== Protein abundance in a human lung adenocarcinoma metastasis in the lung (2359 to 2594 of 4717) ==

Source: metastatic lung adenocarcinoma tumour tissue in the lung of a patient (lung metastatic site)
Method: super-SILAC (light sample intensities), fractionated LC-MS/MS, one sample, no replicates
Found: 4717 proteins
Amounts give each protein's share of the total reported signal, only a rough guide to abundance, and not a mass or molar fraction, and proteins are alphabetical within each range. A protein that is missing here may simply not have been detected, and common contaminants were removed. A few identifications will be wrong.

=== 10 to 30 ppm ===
ABHD12
ABRAXAS2
ACBD5
ACSF2
ACTR1B
ADAM10
ADNP
AFDN
AGT
AKAP8
ALAD
ALDH16A1
AMBP
AP1M2
AP2S1
ARFGEF3
ARHGAP17
ARID1A
ARL2
ARRB1
ATP6V0A1
ATPAF1
AVL9
BAG5
BAZ1B
BCL2L13
BID
BIN1
BLMH
BPNT2
BROX
C2CD4A/C2CD4B
CASP8
CCNK
CCS
CDC42EP4
CDK5
CDK9
CFL2
CGN
CHP1
CHTOP
CIB1
CLASP2
CLPP
COA3
COL15A1
COPS8
CPSF3
CREB1
CRTAP
CSTF2
CWC15
CYP51A1
DAB2
DCTD
DDX18
DENND10
DERA
DPF2
DSC2
ECE1
EIF4EBP1
ELAPOR1
ELP1
EML2
ENDOD1
ENO2
ENOPH1
EPB41L3
ERG28
EXOC3
EXOSC10
FAF1
FAHD1
FAM98A
FERMT3
FLNC
GDAP1
GHITM
GLYATL2
GMPPA
GRSF1
HCLS1
HEATR1
HEXIM1
HGH1
HMCES
HMOX1
IFITM3
ITGA6
ITGAX
ITGB2
ITIH2
KGD4
KIF2A
LAD1
LAMC2
LAMTOR1
LAMTOR4
LARP7
LGALS9/LGALS9B
LMCD1
LNPK
LSR
LYPLAL1
MAD1L1
MALSU1
MPRIP
MRPL1
MRPL15
MRPL38
MRPL41
MRPL47
MRPL58
MRPS18B
MRPS35
MRPS7
MRTO4
MSI2
MYBBP1A
MYLK
MYO1D
NADK2
NCOA5
NEDD8
NF1
NHERF2
NHSL3
NIF3L1
NIT1
NMI
NOP9
NT5C
NUBP1
NUFIP2
NUP58
OCIAD2
OSGEP
PCCA
PDE12
PDK3
PEX11B
PFKM
PGM2L1
PITPNA
PLCB3
PLEKHO2
PLSCR1
POLDIP3
POLR2A
POLR2E
PPIE
PPIG
PPP1R13L
PPP6C
PRKAA1
PRSS8
PSIP1
PSMG1
PTCD3
PTER
PTGFRN
PTRH2
PYCARD
QTRT1
RABAC1
RAD23A
RBM17
RCN3
RCOR1
RFC2
RFC3
RGPD3
RHEB
RIC8A
RNF126
RPIA
RPL29
RPS6KA1
RRM2
RRM2B
SAP18
SEC24B
SELENOI
SEPTIN6
SH3GLB2
SKIC2
SLC25A20
SLC39A7
SMARCA4
SMPD4
SNX8
SRPK1
SVIL
SYNPO2
TACC2
TAP1
TBC1D24
TBC1D9B
TEX264
THEM6
THOC2
TMED1
TMEM87A
TRNT1
TSC22D1
U2SURP
UBFD1
UFC1
UHRF1
USP10
USP4
USP47
VAC14
VRK1
VTI1B
VWA5A
WDR44
XP_005246039
XP_005248820
XP_005249944
XP_005253397
XP_005254192
XP_005255503
XP_005262167
XP_005268869
XP_005269499
XP_006712607
XP_006717826
XP_006724962
XP_006725191
XRCC1
ZC3H11A
ZC3H15
ZW10